Homo sapiens SGMS2, Phosphatidylcholine:ceramide cholinephosphotransferase 2

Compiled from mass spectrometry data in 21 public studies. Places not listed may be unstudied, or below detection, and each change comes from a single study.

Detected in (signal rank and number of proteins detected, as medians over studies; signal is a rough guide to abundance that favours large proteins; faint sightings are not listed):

  A549-ACE2 cells [#1000 of 5700 (1 study)]
  A549-ACE2 cells (Homo sapiens with Severe acute respiratory syndrome-related coronavirus) [#1100 of 5700 (1 study)]
  A549-ACE2 cells (Homo sapiens with Severe acute respiratory syndrome coronavirus 2) [#1300 of 5700 (1 study)]
  soleus muscle [#1700 of 5800 (1 study)]
  OV81.2 cells [#1900 of 7200 (1 study)]
  OVCAR-3 cells [#3100 of 7300 (1 study)]
  OV231 cells [#3100 of 7200 (1 study)]
  MFM223 and MDA-MB-231 cells [#4500 of 6900 (1 study)]
  valve interstitial cells [#4800 of 7600 (1 study)]
  LM2 cells [#4700 of 7400 (1 study)]
  cholangiocytes [#5200 of 7500 (1 study)]

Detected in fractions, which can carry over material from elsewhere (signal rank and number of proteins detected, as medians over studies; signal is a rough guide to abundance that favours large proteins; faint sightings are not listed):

  HEK293T cells, extracellular vesicles [#730 of 2500 (1 study)]

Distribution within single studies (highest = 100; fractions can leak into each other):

  SK-BR-3 cells 100, HCC1954 cells 89, BT-549 cells 84, HCC1187 cells 75, down to LCC2 cells 34
  MDA-MB-231 cells 100, BT-549 cells 77, SUM185PE cells 50, MDA-MB-468 cells 45, down to HCC2157 cells 22

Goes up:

  human HCT116 colorectal cancer cells | BRG1 knockout after 8 months vs early time point | 1.4x (n=2)
  human HT-29 colorectal adenocarcinoma cells | 25 µM mitragynine (24 h) vs DMSO vehicle | 1.9x (n=5)
  human HT-29 colorectal adenocarcinoma cells | 50 µM mitragynine (24 h) vs DMSO vehicle | 2.9x (n=5)
  human MDA-MB-231 breast cancer cells | palbociclib (7 days) vs DMSO, in serum-containing medium | 1.5x (n=2)
  human NCI-H1944 lung adenocarcinoma cells | IFN-γ (24 h) vs no IFN-γ, both with negative control siRNA | 1.3x (n=3)
  in vitro differentiated human SGBS adipocytes | 10 µM TBBPS vs DMSO (4 days) | 2.6x (n=4)
  small extracellular vesicles from human triple-negative breast cancer cells | chloroquine vs untreated | 1.5x (n=3)
  small extracellular vesicles from human triple-negative breast cancer cells | chloroquine vs untreated, both in MAP1LC3B knockout | 1.5x (n=2)

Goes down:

  human 1BR3-hTERT immortalized fibroblasts | 6 Gy irradiation (48 h) vs untreated, in PBRM1 knockout cells | 1.3x (n=2)
  human A549-ACE2 cells | DZNep vs vehicle, SARS-CoV infected | 1.8x (n=4)
  human A549-ACE2 cells | DZNep vs vehicle, SARS-CoV-2 infected | 1.6x (n=4)
  NP-40-soluble fraction of human IMR90 lung fibroblasts | replicative senescent vs proliferative | 1.5x (n=4)
  proliferative early-passage human IMR90 lung fibroblasts | Inflachromene (5 days) vs untreated | 2.4x (n=3)
  early-stage non-small cell lung cancer tumours | squamous cell carcinoma vs adenocarcinoma | 1.8x (n=32)
  early-stage non-small cell lung cancer tumours | large cell neuroendocrine carcinoma vs adenocarcinoma | 2.2x (n=10)
  in vitro differentiated human SGBS adipocytes | 10 µM TCBPS vs DMSO (8 days) | quantified only in DMSO 8 days (n=4)

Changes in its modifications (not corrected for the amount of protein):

  Y59 phosphorylation (Q8NHU3): human HCT116 colorectal carcinoma cells | regorafenib, vemurafenib and GDC-0994 combination vs vehicle | 13x lower (n=2)
  Y59 phosphotyrosine (Q8NHU3): orthotopic xenograft tumours of human HPAF-II pancreatic cancer cells in NSG mice | ETC-159 (56 h) vs vehicle | 5.2x higher (n=5)